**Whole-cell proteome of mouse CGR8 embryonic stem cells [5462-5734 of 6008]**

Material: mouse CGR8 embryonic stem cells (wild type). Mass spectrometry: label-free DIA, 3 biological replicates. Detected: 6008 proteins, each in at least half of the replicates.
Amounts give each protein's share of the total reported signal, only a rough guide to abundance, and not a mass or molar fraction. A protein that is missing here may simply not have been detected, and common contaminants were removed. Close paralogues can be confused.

rank	gene	protein name	abundance (ppm)
5462	Araf	Serine/threonine-protein kinase A-Raf	7.7
5463	Tia1	Cytotoxic granule associated RNA binding protein TIA1	7.7
5464	Csad	Cysteine sulfinic acid decarboxylase	7.7
5465	Zmym3	Zinc finger MYM-type protein 3	7.7
5466	Bcl10	B-cell lymphoma/leukemia 10	7.6
5467	Zbed6	Zinc finger BED domain-containing protein 6	7.6
5468	Dnajc5	DnaJ homolog subfamily C member 5	7.6
5469	Tada2a	Transcriptional adapter 2-alpha	7.6
5470	Sh3gl2	Endophilin-A1	7.6
5471	Ano6	Anoctamin-6	7.6
5472	Zfp42	Zinc finger protein 42	7.6
5473	Rigi	Antiviral innate immune response receptor RIG-I	7.6
5474	Cdk16/Cdk18/Cdk17	Cyclin-dependent kinase 16	7.6
5475	Tmem259	Membralin	7.6
5476	Rad54b	DNA repair and recombination protein RAD54B	7.6
5477	Hsd17b14	L-fucose dehydrogenase	7.5
5478	Aagab	Alpha- and gamma-adaptin-binding protein p34	7.5
5479	Q8VCE4	Uncharacterized protein C9orf40 homolog	7.5
5480	Mlst8	Target of rapamycin complex subunit LST8	7.5
5481	Klhl22	Kelch-like protein 22	7.5
5482	Myl6b	Myosin light chain 6B	7.5
5483	Adam19	Disintegrin and metalloproteinase domain-containing protein 19	7.5
5484	Spry2	Protein sprouty homolog 2	7.5
5485	Zscan21	Zinc finger and SCAN domain-containing protein 21	7.5
5486	Tsc22d4	TSC22 domain family protein 4	7.5
5487	Kank4	KN motif and ankyrin repeat domain-containing protein 4	7.5
5488	Rarg	Retinoic acid receptor gamma	7.5
5489	Mapt	Microtubule-associated protein tau	7.5
5490	Mcee	Methylmalonyl-CoA epimerase, mitochondrial	7.5
5491	Piezo1	Piezo-type mechanosensitive ion channel component 1	7.5
5492	Cdk17	Cyclin-dependent kinase 17	7.4
5493	Dnm3	Dynamin-3	7.4
5494	Csnk1g3	Casein kinase I isoform gamma-3	7.4
5495	Snrnp35	U11/U12 small nuclear ribonucleoprotein 35 kDa protein	7.4
5496	Gtsf1l	Gametocyte-specific factor 1-like	7.4
5497	Mapda	N6-Methyl-AMP deaminase	7.4
5498	Phaf1	Phagosome assembly factor 1	7.4
5499	Ikzf5	Zinc finger protein Pegasus	7.4
5500	Rlf	Rearranged L-myc fusion sequence	7.4
5501	Zrsr2	U2 small nuclear ribonucleoprotein auxiliary factor 35 kDa subunit-related protein 2	7.4
5502	Mbip	MAP3K12-binding inhibitory protein 1	7.4
5503	Ero1b	ERO1-like protein beta	7.4
5504	Tfpi	Tissue factor pathway inhibitor	7.4
5505	Mtnd5	NADH-ubiquinone oxidoreductase chain 5	7.4
5506	Ergic1	Endoplasmic reticulum-Golgi intermediate compartment protein 1	7.4
5507	Coq9	Ubiquinone biosynthesis protein COQ9, mitochondrial	7.4
5508	Edem3	ER degradation-enhancing alpha-mannosidase-like protein 3	7.3
5509	Khdc3	KH domain-containing protein 3	7.3
5510	Ccdc77	Coiled-coil domain-containing protein 77	7.3
5511	Fam111a	Serine protease FAM111A	7.3
5512	Lin54	Protein lin-54 homolog	7.3
5513	Dppa3	Developmental pluripotency-associated protein 3	7.3
5514	Inf2	Inverted formin-2	7.3
5515	Cyp20a1	Cytochrome P450 20A1	7.3
5516	Gstm3	Glutathione S-transferase Mu 3	7.3
5517	Klhl7	Kelch-like protein 7	7.2
5518	Tmem245	Transmembrane protein 245	7.2
5519	Fntb	Protein farnesyltransferase subunit beta	7.2
5520	Lmbrd2	G-protein coupled receptor-associated protein LMBRD2	7.2
5521	Fuca1	Tissue alpha-L-fucosidase	7.2
5522	Chuk	Inhibitor of nuclear factor kappa-B kinase subunit alpha	7.2
5523	Lin9	Protein lin-9 homolog	7.2
5524	Birc2	Baculoviral IAP repeat-containing protein 2	7.2
5525	Cnnm2	Metal transporter CNNM2	7.2
5526	Trp53i11	Tumor protein p53-inducible protein 11	7.2
5527	Adam9	Disintegrin and metalloproteinase domain-containing protein 9	7.2
5528	Med11	Mediator of RNA polymerase II transcription subunit 11	7.2
5529	Dnajc1	DnaJ homolog subfamily C member 1	7.2
5530	Sugp2	SURP and G-patch domain-containing protein 2	7.1
5531	Rasa1	RAS p21 protein activator 1	7.1
5532	Slc35e1	Solute carrier family 35 member E1	7.1
5533	Elmo2	Engulfment and cell motility protein 2	7.1
5534	Mars2	Methionine--tRNA ligase, mitochondrial	7.1
5535	Ddx55	ATP-dependent RNA helicase DDX55	7.1
5536	Senp2	Sentrin-specific protease 2	7.1
5537	Atg2a	Autophagy-related protein 2 homolog A	7.1
5538	Dctn3	Dynactin subunit 3	7.1
5539	Znf687	Zinc finger protein 687	7.1
5540	Syngr2	Synaptogyrin-2	7.1
5541	Asnsd1	Asparagine synthetase domain-containing protein 1	7.1
5542	Dgka	Diacylglycerol kinase alpha	7.1
5543	Asf1b	Histone chaperone ASF1B	7.1
5544	Rbm12b2/Rbm12b1	RNA-binding protein 12B-B	7
5545	Taok3	Serine/threonine-protein kinase TAO3	7
5546	Ubl7	Ubiquitin-like protein 7	7
5547	Etv5	ETS translocation variant 5	7
5548	Msra	Mitochondrial peptide methionine sulfoxide reductase	7
5549	Polg	DNA polymerase subunit gamma-1	7
5550	Mrps12	Small ribosomal subunit protein uS12m	7
5551	Maf1	Repressor of RNA polymerase III transcription MAF1 homolog	7
5552	Unk	RING finger protein unkempt homolog	7
5553	Stx16	Syntaxin-16	6.9
5554	Myh1	Myosin-1	6.9
5555	Tmem192	Transmembrane protein 192	6.9
5556	Pofut2	GDP-fucose protein O-fucosyltransferase 2	6.9
5557	Bap1	Ubiquitin carboxyl-terminal hydrolase BAP1	6.9
5558	Vill	Villin-like protein	6.9
5559	Sdhd	Succinate dehydrogenase [ubiquinone] cytochrome b small subunit, mitochondrial	6.9
5560	Mbd2	Methyl-CpG-binding domain protein 2	6.9
5561	Acbd4	Acyl-Coenzyme A-binding domain-containing 4	6.9
5562	Sos1	Son of sevenless homolog 1	6.9
5563	Nrm	Nurim	6.9
5564	Tbck	TBC domain-containing protein kinase-like protein	6.9
5565	Rbfa	Putative ribosome-binding factor A, mitochondrial	6.9
5566	Fahd2a	Oxaloacetate tautomerase Fahd2a, mitochondrial	6.8
5567	Gjb3	Gap junction beta-3 protein	6.8
5568	Tex14	Inactive serine/threonine-protein kinase TEX14	6.8
5569	Cep57l1	Centrosomal protein CEP57L1	6.8
5570	Rbck1	RanBP-type and C3HC4-type zinc finger-containing protein 1	6.8
5571	rp9	Retinitis pigmentosa 9 protein homolog	6.8
5572	Wdr53	WD repeat-containing protein 53	6.8
5573	Meioc	Meiosis-specific coiled-coil domain-containing protein MEIOC	6.8
5574	Aamdc	Mth938 domain-containing protein	6.8
5575	Fyco1	FYVE and coiled-coil domain-containing protein 1	6.8
5576	Git2	ARF GTPase-activating protein GIT2	6.8
5577	Crybg2	Crystallin beta-gamma domain-containing 2	6.8
5578	Ergic2	Endoplasmic reticulum-Golgi intermediate compartment protein 2	6.8
5579	Tmem126a	Transmembrane protein 126A	6.8
5580	Ip6k1	Inositol hexakisphosphate kinase 1	6.8
5581	Zfp998	Zinc finger protein 998	6.7
5582	Zfp384	Zinc finger protein 384	6.7
5583	Tnfrsf10b	Tumor necrosis factor receptor superfamily member 10B	6.7
5584	Cbx2	Chromobox protein homolog 2	6.7
5585	Timm17a	Mitochondrial import inner membrane translocase subunit Tim17-A	6.7
5586	Vps16	Vacuolar protein sorting-associated protein 16 homolog	6.7
5587	Gps2	G protein pathway suppressor 2	6.7
5588	Snx15	Sorting nexin-15	6.7
5589	Rab3ip	Rab-3A-interacting protein	6.7
5590	Vezf1	Vascular endothelial zinc finger 1	6.7
5591	Rapgef6	Rap guanine nucleotide exchange factor (GEF) 6	6.7
5592	Eri3	ERI1 exoribonuclease 3	6.6
5593	Gzf1	GDNF-inducible zinc finger protein 1	6.6
5594	Enox1	Ecto-NOX disulfide-thiol exchanger 1	6.6
5595	Lin28b	Protein lin-28 homolog B	6.6
5596	Arhgap28	Rho GTPase-activating protein 28	6.6
5597	Atp7a	Copper-transporting ATPase 1	6.6
5598	Wasf3	Actin-binding protein WASF3	6.6
5599	Numbl/Numb	Numb-like protein	6.6
5600	Lrrc42	Leucine-rich repeat-containing protein 42	6.6
5601	Fut8	Alpha-(1,6)-fucosyltransferase	6.6
5602	Nktr	NK-tumor recognition protein	6.5
5603	Shprh	E3 ubiquitin-protein ligase SHPRH	6.5
5604	Saraf	Store-operated calcium entry-associated regulatory factor	6.5
5605	Odr4	Protein odr-4 homolog	6.5
5606	Snx8	Sorting nexin-8	6.5
5607	Tsen54	tRNA-splicing endonuclease subunit Sen54	6.5
5608	Ddx19b	RNA helicase	6.5
5609	Sphk2	Sphingosine kinase 2	6.5
5610	Pnpla2	Patatin-like phospholipase domain-containing protein 2	6.5
5611	Kmt5c	Histone-lysine N-methyltransferase KMT5C	6.5
5612	Gtf2h4	General transcription factor IIH subunit 4	6.5
5613	Gltp	Glycolipid transfer protein	6.5
5614	Bltp2	Bridge-like lipid transfer protein family member 2	6.5
5615	Proser1	Proline and serine-rich protein 1	6.5
5616	Hspa4l	Heat shock 70 kDa protein 4L	6.4
5617	Usp1	Ubiquitin carboxyl-terminal hydrolase 1	6.4
5618	Afap1	Actin filament-associated protein 1	6.4
5619	Fhip2a	FHF complex subunit HOOK interacting protein 2A	6.4
5620	Cdc26	Anaphase-promoting complex subunit CDC26	6.4
5621	Dph1	2-(3-amino-3-carboxypropyl)histidine synthase subunit 1	6.4
5622	Agap1	Arf-GAP with GTPase, ANK repeat and PH domain-containing protein 1	6.4
5623	Tspan13	Tetraspanin-13	6.3
5624	Tatdn3	Putative deoxyribonuclease TATDN3	6.3
5625	Daam1	Disheveled-associated activator of morphogenesis 1	6.3
5626	Eef2kmt	Protein-lysine N-methyltransferase EEF2KMT	6.3
5627	Snx29	Sorting nexin-29	6.3
5628	Agap3	Arf-GAP with GTPase, ANK repeat and PH domain-containing protein 3	6.2
5629	Zscan26	Zinc finger and SCAN domain-containing protein 26	6.2
5630	Clu	Clusterin	6.2
5631	Mrpl33	Large ribosomal subunit protein bL33m	6.2
5632	Mapkapk3	MAP kinase-activated protein kinase 3	6.2
5633	Klhl13	Kelch-like protein 13	6.2
5634	Foxj3	Forkhead box protein J3	6.2
5635	Mpv17	Mitochondrial inner membrane protein Mpv17	6.2
5636	Eif4g3	Eukaryotic translation initiation factor 4 gamma 3	6.1
5637	Elmo1	Engulfment and cell motility protein 1	6.1
5638	Mms22l	Protein MMS22-like	6.1
5639	Dhrs13	Dehydrogenase/reductase SDR family member 13	6.1
5640	Phf12	PHD finger protein 12	6.1
5641	Abcb1b	ATP-dependent translocase ABCB1	6.1
5642	Nsmce2	E3 SUMO-protein ligase NSE2	6.1
5643	Taf2	Transcription initiation factor TFIID subunit 2	6.1
5644	Wwox	WW domain-containing oxidoreductase	6.1
5645	Fam83h	Protein FAM83H	6.1
5646	Rab27a	Ras-related protein Rab-27A	6.1
5647	Vps26b	Vacuolar protein sorting-associated protein 26B	6.1
5648	Twnk	Twinkle mtDNA helicase	6.1
5649	Dync2li1	Cytoplasmic dynein 2 light intermediate chain 1	6.1
5650	Uhrf2	E3 ubiquitin-protein ligase UHRF2	6.1
5651	Ndufaf4	NADH dehydrogenase [ubiquinone] 1 alpha subcomplex assembly factor 4	6
5652	Zc3h12a	Endoribonuclease ZC3H12A	6
5653	Dcaf11	DDB1- and CUL4-associated factor 11	6
5654	Rpain	RPA-interacting protein	6
5655	Echdc1	Ethylmalonyl-CoA decarboxylase	6
5656	Pip5k1c	Phosphatidylinositol 4-phosphate 5-kinase type-1 gamma	6
5657	Mpnd	MPN domain-containing protein	6
5658	Gm10130	Predicted gene 10130	6
5659	Cmip	C-Maf-inducing protein	5.9
5660	Ing3	Inhibitor of growth protein 3	5.9
5661	Cdca7l	Cell division cycle-associated 7-like protein	5.9
5662	Napepld	N-acyl-phosphatidylethanolamine-hydrolyzing phospholipase D	5.9
5663	Mgat2	Alpha-1,6-mannosyl-glycoprotein 2-beta-N-acetylglucosaminyltransferase	5.9
5664	Tti1	TELO2-interacting protein 1 homolog	5.9
5665	Ak3	GTP:AMP phosphotransferase AK3, mitochondrial	5.9
5666	Cabin1	Calcineurin-binding protein 1	5.9
5667	Timm8b	Mitochondrial import inner membrane translocase subunit Tim8 B	5.9
5668	Rgn	Regucalcin	5.9
5669	Dclk2	Serine/threonine-protein kinase DCLK2	5.9
5670	Dmrt1	Doublesex- and mab-3-related transcription factor 1	5.9
5671	Rab3b	Ras-related protein Rab-3B	5.9
5672	Znf654	Zinc finger protein 654	5.9
5673	Msl1	Male-specific lethal 1 homolog	5.8
5674	Sapcd2	Suppressor APC domain-containing protein 2	5.8
5675	Gls2	Glutaminase liver isoform, mitochondrial	5.8
5676	Zfp407	Zinc finger protein 407	5.8
5677	Bphl	Serine hydrolase BPHL	5.8
5678	Stk38l	Serine/threonine-protein kinase 38-like	5.8
5679	Pip4p2	Type 2 phosphatidylinositol 4,5-bisphosphate 4-phosphatase	5.8
5680	Ankrd11	Ankyrin repeat domain-containing protein 11	5.8
5681	Kirrel1	Kin of IRRE-like protein 1	5.8
5682	Pigk	GPI-anchor transamidase	5.8
5683	Usp54	Ubiquitin carboxyl-terminal hydrolase 54	5.8
5684	Pgap1	GPI inositol-deacylase	5.7
5685	Atg4b	Cysteine protease ATG4B	5.7
5686	Mef2d	Myocyte-specific enhancer factor 2D	5.7
5687	Zfp825	Zinc finger protein 825	5.7
5688	Gstz1	Maleylacetoacetate isomerase	5.7
5689	Rtel1	Regulator of telomere elongation helicase 1	5.7
5690	Ubtd1	Ubiquitin domain-containing protein 1	5.7
5691	Nars2	Asparaginyl-tRNA synthetase	5.7
5692	Cep350	Centrosome-associated protein 350	5.7
5693	Irag2	Inositol 1,4,5-triphosphate receptor associated 2	5.7
5694	Smpdl3b	Acid sphingomyelinase-like phosphodiesterase 3b	5.7
5695	Kifc3	Kinesin-like protein KIFC3	5.7
5696	Fbxo6	F-box only protein 6	5.6
5697	Guf1	Translation factor Guf1, mitochondrial	5.6
5698	Cers5	Ceramide synthase 5	5.6
5699	Kdm4b	Lysine-specific demethylase 4B	5.6
5700	Tdrd7	Tudor domain-containing protein 7	5.6
5701	Mospd2	Motile sperm domain-containing protein 2	5.6
5702	Pex19	Peroxisomal biogenesis factor 19	5.5
5703	Mt2	Metallothionein-2	5.5
5704	Agpat3	1-acyl-sn-glycerol-3-phosphate acyltransferase gamma	5.5
5705	Mettl6	tRNA N(3)-cytidine methyltransferase METTL6	5.5
5706	Zfp808	Zinc finger protein 808	5.5
5707	Znf740	Zinc finger protein 740	5.5
5708	Ccdc160	Coiled-coil domain-containing protein 160	5.5
5709	Rasa4	Ras GTPase-activating protein 4	5.4
5710	Cntrob	Centrobin	5.4
5711	Gm14401	Predicted gene 14401	5.4
5712	Usp32	Ubiquitin carboxyl-terminal hydrolase 32	5.4
5713	Fundc2	FUN14 domain-containing protein 2	5.4
5714	Nkap	NF-kappa-B-activating protein	5.4
5715	Cenpt	Centromere protein T	5.4
5716	Rnf126	E3 ubiquitin-protein ligase RNF126	5.4
5717	Trim3	Tripartite motif-containing protein 3	5.3
5718	Ppic	Peptidyl-prolyl cis-trans isomerase C	5.3
5719	Pclaf	PCNA-associated factor	5.3
5720	Rex2	Reduced expression 2	5.3
5721	Clcn6	H(+)/Cl(-) exchange transporter 6	5.3
5722	Zswim3	Zinc finger SWIM domain-containing protein 3	5.3
5723	Slco4a1	Solute carrier organic anion transporter family member 4A1	5.3
5724	Rad1	Cell cycle checkpoint protein RAD1	5.3
5725	Cntrl	Centriolin	5.2
5726	Zfp64	Zinc finger protein 64	5.2
5727	Prex1	Phosphatidylinositol 3,4,5-trisphosphate-dependent Rac exchanger 1 protein	5.2
5728	Hsf2bp	Heat shock factor 2-binding protein	5.2
5729	Uxs1	UDP-glucuronic acid decarboxylase 1	5.2
5730	Dctn5	Dynactin subunit 5	5.2
5731	Amotl2	Angiomotin-like protein 2	5.2
5732	Foxo3	Forkhead box protein O3	5.2
5733	Mtfr2	Mitochondrial fission regulator 2	5.2
5734	Ifitm1	Interferon-induced transmembrane protein 1	5.2